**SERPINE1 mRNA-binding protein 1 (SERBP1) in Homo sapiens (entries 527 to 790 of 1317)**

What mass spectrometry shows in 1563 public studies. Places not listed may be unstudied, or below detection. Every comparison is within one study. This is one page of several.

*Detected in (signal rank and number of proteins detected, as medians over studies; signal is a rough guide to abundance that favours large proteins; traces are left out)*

- placental villi	rank 460 of 3200 (1 study)
- pancreatic β-like cell spheroids	rank 400 of 2400 (1 study)
- mature monocyte-derived dendritic cells (Homo sapiens with human herpesvirus 1)	rank 500 of 3800 (1 study)
- proximal tubular epithelial cells	rank 660 of 6400 (1 study)
- glioma stem cells	rank 690 of 7000 (3 studies, 280 to 3100)
- aortic smooth muscle cells	rank 600 of 5300 (1 study)
- distal colon	rank 330 of 1600 (1 study)
- Burkitt lymphoma tumor	rank 580 of 4900 (1 study)
- blood outgrowth endothelial cells	rank 760 of 8300 (1 study)
- CFPAC-1 cells	rank 390 of 2200 (2 studies, 290 to 490)
- iPSC-derived microglia	rank 670 of 6500 (3 studies, 470 to 1100)
- tumor interstitial fluid	rank 400 of 2200 (1 study)
- podocytes	rank 430 of 2700 (2 studies, 210 to 660)
- osteoblasts	rank 710 of 7100 (1 study)
- pancreatic cancer cell lines	rank 500 of 3500 (1 study)
- granulosa cells	rank 530 of 4000 (4 studies, 440 to 650)
- mammary xenograft tumor (Homo sapiens with Mus musculus)	rank 760 of 8100 (1 study)
- SiHa cells (Homo sapiens with Human papillomavirus type 16)	rank 530 of 3900 (1 study)
- EA.hy926 cells	rank 750 of 7900 (2 studies, 380 to 1100)
- pancreatic tumor	rank 610 of 5100 (4 studies, 320 to 1100)
- nasal mucosa	rank 540 of 4000 (1 study)
- CD8+ T cells	rank 410 of 2400 (4 studies, 120 to 660)
- pancreatic duct-like organoids	rank 620 of 5200 (2 studies, 590 to 640)
- glioblastoma cells	rank 520 of 3600 (7 studies, 160 to 1600)
- ascending colon	rank 410 of 2300 (1 study)
- N/TERT-1 keratinocytes	rank 730 of 6900 (1 study)
- endothelial cells	rank 450 of 2700 (2 studies, 370 to 540)
- Hs 766T cells	rank 430 of 2400 (2 studies, 420 to 440)
- air-liquid interface bronchial epithelial cultures (Homo sapiens with Rhinovirus C)	rank 390 of 1900 (1 study)
- articular chondrocytes	rank 560 of 4000 (2 studies, 220 to 900)
- dermal fibroblasts	rank 650 of 5300 (10 studies, middle half 400 to 1100)
- proximal colon	rank 350 of 1600 (1 study)
- LOUCY cells	rank 540 of 3600 (1 study)
- bone marrow mesenchymal stromal cells	rank 620 of 4800 (2 studies, 530 to 710)
- PEER cells	rank 520 of 3400 (1 study)
- pancreas	rank 460 of 2600 (5 studies, 200 to 810)
- monocyte-derived mature dendritic cells (Homo sapiens with Human alphaherpesvirus 1)	rank 560 of 3900 (1 study)
- rectal cancer	rank 570 of 4000 (1 study)
- DKFZ-BT66 cells	rank 690 of 5700 (1 study)
- Mast97 cells	rank 850 of 8700 (1 study)
- MAST109 cells	rank 850 of 8700 (1 study)
- colorectal adenoma	rank 660 of 5200 (2 studies, 510 to 800)
- foreskin fibroblasts	rank 500 of 3000 (3 studies, 440 to 570)
- colon organoids	rank 540 of 3300 (3 studies, 480 to 780)
- cardiac endothelial cells	rank 850 of 8400 (1 study)
- colon goblet cells	rank 760 of 6800 (1 study)
- pancreatic cancer cells	rank 730 of 6300 (3 studies, 180 to 1100)
- HGEK-16 gingival keratinocytes (Homo sapiens with Aggregatibacter aphrophilus with Aggregatibacter actinomycetemcomitans)	rank 540 of 3300 (1 study)
- monocyte-derived dendritic cells	rank 430 of 2100 (1 study)
- BT-474 cells	rank 710 of 5800 (4 studies, 520 to 1500)
- skin organoid epidermis	rank 780 of 7100 (1 study)
- epidermis	rank 430 of 2100 (4 studies, 220 to 530)
- maternal-fetal contact region	rank 330 of 1200 (1 study)
- mammary epithelial and breast cancer cell lines	rank 620 of 4300 (1 study)
- mature monocyte-derived dendritic cells (Homo sapiens with human herpesvirus 2)	rank 590 of 3800 (1 study)
- myotubes	rank 480 of 2500 (3 studies, 290 to 960)
- trophectoderm stem cells	rank 530 of 3000 (1 study)
- HGEK-16 gingival keratinocytes	rank 530 of 3100 (1 study)
- ventricular zone	rank 490 of 2600 (1 study)
- LNCaP cells	rank 680 of 5000 (8 studies, middle half 520 to 970)
- NUGC-4 cells	rank 470 of 2300 (1 study)
- memory T cells	rank 720 of 5500 (1 study)
- monocyte-derived mature dendritic cells	rank 610 of 3900 (1 study)
- induced neurons	rank 750 of 5900 (5 studies, 630 to 1000)
- limbal epithelial stem cells	rank 630 of 4100 (1 study)
- brain microvascular endothelial cells	rank 680 of 4900 (5 studies, 510 to 810)
- monocyte-derived mature dendritic cells (Homo sapiens with Human alphaherpesvirus 2)	rank 610 of 3900 (1 study)
- glioblastoma stem cells	rank 540 of 2900 (2 studies, 200 to 870)
- iPSC-derived neural stem cells (Homo sapiens with Dengue virus)	rank 380 of 1500 (1 study)
- H292 cells	rank 410 of 1700 (1 study)
- chronic lymphocytic leukemia cells	rank 620 of 3800 (3 studies, 450 to 2600)
- lung airway cells	rank 390 of 1500 (1 study)
- PEO1 cells	rank 800 of 6300 (1 study)
- kidney tubulointerstitium	rank 840 of 6800 (1 study)
- T47D cells	rank 660 of 4300 (8 studies, middle half 430 to 1000)
- HGEK-16 gingival keratinocytes (Homo sapiens with Aggregatibacter aphrophilus)	rank 580 of 3300 (1 study)
- UPMM3 cells	rank 580 of 3200 (1 study)
- KARPAS-45 cells	rank 590 of 3400 (1 study)
- mature monocyte-derived dendritic cells	rank 640 of 3800 (1 study)
- hippocampal graft (Homo sapiens with Mus musculus)	rank 910 of 7600 (1 study)
- circulating osteoprogenitor cells	rank 560 of 2900 (1 study)
- stem cell-derived cardiomyocyte aggregates	rank 660 of 4000 (1 study)
- medulla-derived Silk-Ovarioids	rank 250 of 580 (1 study)
- intermediate monocytes	rank 680 of 4100 (1 study)
- HGEK-16 gingival keratinocytes (Homo sapiens with Aggregatibacter actinomycetemcomitans)	rank 610 of 3300 (1 study)
- skin	rank 520 of 2400 (14 studies, middle half 450 to 920)
- monocytes	rank 580 of 2900 (4 studies, 310 to 1000)
- medulloblastoma	rank 940 of 7700 (2 studies, 570 to 1300)
- bronchoalveolar lavage fluid	rank 410 of 1400 (2 studies, 290 to 520)
- nasal secretions	rank 400 of 1400 (1 study)
- pheochromocytoma cells	rank 650 of 3600 (1 study)
- endometrial organoids	rank 360 of 1100 (1 study)
- C3A cells	rank 640 of 3400 (1 study)
- jejunal mucosa	rank 880 of 6400 (1 study)
- choroid plexus organoids	rank 880 of 6300 (1 study)
- iPSC-derived macrophages	rank 740 of 4500 (4 studies, 320 to 2000)
- C-33 A cells	rank 410 of 1400 (1 study)
- amnion	rank 510 of 2100 (1 study)
- low-density neutrophils	rank 640 of 3200 (1 study)
- iPSC-derived dopaminergic neurons	rank 1000 of 8800 (1 study)
- tumor-associated macrophages	rank 770 of 4700 (2 studies, 650 to 880)
- breast tumor	rank 640 of 3200 (9 studies, middle half 520 to 900)
- skeletal muscle interstitial fluid	rank 220 of 380 (1 study)
- Caki-2 cells	rank 510 of 2100 (2 studies, 510 to 520)
- transplanted colon organoids	rank 770 of 4700 (1 study)
- SW1463 cells	rank 1000 of 8600 (1 study)
- Tig120 fibroblasts	rank 660 of 3500 (1 study)
- iPSC-derived endothelial cells	rank 930 of 6700 (1 study)
- B cells	rank 610 of 2900 (3 studies, 340 to 1700)
- LX-2 cells	rank 980 of 7300 (2 studies, 970 to 990)
- bronchoalveolar lavage fluid (Homo sapiens with Severe acute respiratory syndrome coronavirus 2)	rank 310 of 720 (1 study)
- Hs68 cells	rank 390 of 1200 (1 study)
- LN-229 cells	rank 510 of 2000 (2 studies, 290 to 730)
- RT-112 cells	rank 590 of 2600 (2 studies, 340 to 840)
- honeycomb cyst airway	rank 700 of 3500 (1 study)
- cardiac organoids	rank 850 of 5200 (2 studies, 340 to 1400)
- OMM2.3 cells	rank 680 of 3300 (1 study)
- 92-1 cells	rank 650 of 2900 (1 study)
- lymph node	rank 540 of 2000 (1 study)
- liver metastasis	rank 1000 of 7000 (1 study)
- hepatocytes	rank 720 of 3500 (7 studies, 700 to 1300)
- HepAD38 cells	rank 800 of 4400 (1 study)
- organotypic epidermis	rank 990 of 6700 (1 study)
- terminal ileum	rank 470 of 1500 (1 study)
- brain organoids (Homo sapiens with Oropouche virus)	rank 880 of 5200 (1 study)
- liver spheroids	rank 940 of 5900 (1 study)
- lung	rank 670 of 3100 (7 studies, 150 to 1100)
- pancreatic stroma	rank 550 of 2000 (1 study)
- UPMM2 cells	rank 670 of 3000 (1 study)
- cortical plate	rank 620 of 2600 (1 study)
- skin-derived mast cells	rank 780 of 4100 (1 study)
- MSTO-211H spheroids	rank 230 of 360 (1 study)
- lung tumor	rank 850 of 4700 (5 studies, 350 to 1600)
- craniopharyngioma	rank 740 of 3600 (1 study)
- patient-derived glioblastoma cells	rank 790 of 4100 (1 study)
- colorectal tumor	rank 790 of 4000 (5 studies, 310 to 4200)
- bone marrow stromal stem cells	rank 760 of 3700 (1 study)
- SUIT-2.028 cells	rank 530 of 1700 (1 study)
- synovial membrane	rank 1100 of 7000 (1 study)
- bone marrow stromal cells	rank 680 of 2800 (2 studies, 380 to 980)
- lymph node perfusate	rank 490 of 1500 (1 study)
- skin dermal-epidermal junction	rank 390 of 920 (1 study)
- RMG-1 cells	rank 650 of 2500 (1 study)
- monocyte-derived macrophages	rank 880 of 4300 (9 studies, middle half 830 to 1100)
- MDA-MB-231-LM2 cells	rank 1000 of 5600 (1 study)
- melanoma	rank 1200 of 7300 (3 studies, 620 to 1300)
- placenta	rank 620 of 2100 (2 studies, 550 to 680)
- urinary bladder	rank 750 of 3100 (2 studies, 580 to 930)
- ileum	rank 810 of 3500 (1 study)
- cancer-associated fibroblasts	rank 1100 of 6700 (2 studies, 800 to 1500)
- muscle-tendon tissue	rank 760 of 3000 (1 study)
- dorsolateral prefrontal cortex	rank 740 of 2800 (1 study)
- left atrial appendage	rank 650 of 2200 (1 study)
- prefrontal cortex	rank 1300 of 8500 (1 study)
- decidua	rank 610 of 1900 (1 study)
- duodenum	rank 510 of 1300 (2 studies, 480 to 550)
- skeletal muscle fibers	rank 700 of 2400 (5 studies, 560 to 1500)
- adipocytes	rank 870 of 3700 (2 studies, 560 to 1200)
- jejunal enterocytes	rank 1100 of 6200 (1 study)
- cardiac fibroblasts	rank 800 of 3200 (2 studies, 700 to 910)
- menstrual blood-derived mesenchymal stem cells	rank 510 of 1300 (1 study)
- glomerulus	rank 620 of 1900 (3 studies, 540 to 1600)
- ovary	rank 860 of 3600 (2 studies, 640 to 1100)
- small airway	rank 740 of 2600 (1 study)
- right atrium	rank 1100 of 5200 (2 studies, 1000 to 1100)
- midbrain organoids	rank 960 of 4400 (2 studies, 640 to 1300)
- medulloblastoma tumor	rank 1300 of 8300 (1 study)
- Huh7 cells (Homo sapiens with Poliovirus)	rank 620 of 1800 (1 study)
- triple-negative breast cancer cells	rank 700 of 2300 (1 study)
- pelvis bone marrow	rank 1100 of 5500 (1 study)
- meningioma	rank 490 of 1100 (1 study)
- iPSC-derived neural stem cells (Homo sapiens with Zika virus)	rank 580 of 1500 (1 study)
- articular cartilage	rank 940 of 3800 (2 studies, 230 to 1600)
- cortical neurons	rank 700 of 2200 (1 study)
- premotor cortex	rank 920 of 3700 (1 study)
- ReN-derived astrocytes	rank 730 of 2300 (1 study)
- LGG275 astrocytoma cells	rank 1100 of 5300 (1 study)
- liver	rank 1100 of 4700 (19 studies, middle half 910 to 1500)
- high-grade glioma	rank 900 of 3500 (2 studies, 630 to 1200)
- left ventricle	rank 1100 of 5000 (5 studies, 940 to 1300)
- frontal cortex	rank 1000 of 4200 (2 studies, 880 to 1100)
- left atrium	rank 1100 of 5300 (1 study)
- HepaRG cells	rank 740 of 2200 (3 studies, 420 to 780)
- colon mucosa	rank 970 of 3700 (4 studies, 870 to 2000)
- UPMD2 cells	rank 890 of 3200 (1 study)
- WI-38 cells	rank 800 of 2500 (1 study)
- NCI-H292 cells	rank 720 of 2000 (1 study)
- mitral valve	rank 870 of 3000 (1 study)
- gingival fibroblasts (Homo sapiens with Human alphaherpesvirus 1)	rank 1200 of 5200 (1 study)
- induced hepatocytes	rank 1200 of 5900 (1 study)
- thyroid gland	rank 1000 of 4000 (3 studies, 680 to 1600)
- intrahepatic cholangiocarcinoma cell lines	rank 840 of 2700 (1 study)
- iPSC-derived midbrain dopaminergic neurons	rank 1300 of 6800 (2 studies, 1300 to 1400)
- kidney	rank 920 of 3200 (7 studies, 550 to 3100)
- gingiva	rank 630 of 1400 (1 study)
- visceral adipose tissue	rank 790 of 2300 (3 studies, 720 to 920)
- SiHa cells	rank 630 of 1400 (1 study)
- NCI-H660 cells	rank 1600 of 9500 (1 study)
- CHLA-266 cells	rank 880 of 2700 (1 study)
- hepatocyte spheroids	rank 960 of 3200 (3 studies, 850 to 1200)
- intestinal organoid monolayers (Homo sapiens with microbial community)	rank 1400 of 6300 (1 study)
- iPSC-derived podocytes	rank 1000 of 3400 (1 study)
- coronary artery	rank 510 of 880 (1 study)
- primary hepatocytes	rank 1200 of 4900 (3 studies, 1100 to 1800)
- ileal surface epithelium	rank 560 of 1100 (1 study)
- breast	rank 880 of 2600 (5 studies, 380 to 2400)
- saliva	rank 620 of 1200 (1 study)
- HFFF-TERT fibroblasts (Homo sapiens with human cytomegalovirus)	rank 1400 of 5800 (1 study)
- testicular peritubular cells	rank 910 of 2600 (2 studies, 790 to 1000)
- vertebra	rank 1400 of 5700 (1 study)
- diffuse intrinsic pontine glioma cells	rank 930 of 2600 (1 study)
- monocytes (Homo sapiens with Zika virus)	rank 970 of 2800 (1 study)
- astrocytes	rank 1200 of 4000 (3 studies, 430 to 1200)
- NCM460 cells	rank 680 of 1300 (1 study)
- kidney cortex	rank 1000 of 3100 (3 studies, 100 to 1400)
- pelvis	rank 1400 of 5400 (1 study)
- BT12 cells	rank 900 of 2400 (1 study)
- sonicate fluid	rank 980 of 2700 (1 study)
- thyroid	rank 850 of 2000 (2 studies, 660 to 1000)
- neural retina	rank 540 of 810 (1 study)
- prostate	rank 970 of 2500 (4 studies, 310 to 1700)
- mammary gland	rank 590 of 950 (1 study)
- sputum	rank 860 of 1900 (2 studies, 650 to 1100)
- olfactory neuroepithelial cells	rank 1100 of 2900 (1 study)
- anterior lens capsule	rank 1400 of 5500 (1 study)
- fibroblastic foci	rank 880 of 2000 (2 studies, 860 to 890)
- bile duct	rank 1300 of 4600 (1 study)
- brain	rank 1400 of 4900 (4 studies, 1200 to 2400)
- HCC38 cells	rank 620 of 960 (1 study)
- heart left ventricle	rank 1300 of 4000 (4 studies, 920 to 1600)
- BE(2)-C cells	rank 1500 of 5400 (2 studies, 560 to 2400)
- subcutaneous adipose tissue	rank 1300 of 3900 (2 studies, 980 to 1600)
- endometrial stromal cells	rank 720 of 1300 (1 study)
- dermal interstitial fluid	rank 730 of 1300 (1 study)
- intracellular in epithelial cells (Pseudomonas aeruginosa with Homo sapiens)	rank 1300 of 4200 (1 study)
- VL-17A cells	rank 1600 of 6100 (1 study)
- MDA-MB-415 cells	rank 1300 of 4000 (1 study)
- kidney tubules	rank 1400 of 5000 (1 study)
- cerebellar white matter	rank 620 of 890 (1 study)
- brainstem organoids	rank 1100 of 3000 (1 study)
- epithelium overlying fibroblastic foci	rank 1100 of 2500 (1 study)
- dentate gyrus	rank 1500 of 4900 (1 study)
- paraganglioma	rank 1300 of 3500 (1 study)
- 1411H cells	rank 990 of 2100 (1 study)
- urine	rank 1000 of 2300 (1 study)
- myospheres	rank 1100 of 2500 (1 study)
- glioblastoma tumor	rank 1200 of 3100 (1 study)
- perirhinal cortex	rank 1500 of 4900 (1 study)
- infrarenal aorta	rank 1100 of 2300 (1 study)
- NCH82 cells	rank 1100 of 2600 (1 study)
- iPSC-derived cardioids	rank 1500 of 4600 (1 study)
- skeletal muscle myotubes	rank 1300 of 3400 (2 studies, 1200 to 1400)
- IMR-90 cells	rank 1900 of 7500 (1 study)
- glomeruli	rank 1400 of 3800 (2 studies, 800 to 2000)
- cerebral cortex	rank 1700 of 5500 (5 studies, 620 to 3100)
- soleus muscle	rank 1600 of 4700 (2 studies, 950 to 2200)
- heart	rank 1500 of 4200 (3 studies, 1200 to 1700)
- cardiac microtissue	rank 1300 of 3300 (1 study)
- germinal vesicle oocytes	rank 1800 of 6000 (1 study)
- meninges	rank 1100 of 2400 (1 study)
- CHME3 cells	rank 1500 of 3800 (1 study)
- UMRC-2 cells	rank 1200 of 2400 (1 study)
- hepatic progenitor cells	rank 1400 of 3400 (1 study)
- 3D intestinal model (Homo sapiens with Entamoeba histolytica)	rank 850 of 1200 (1 study)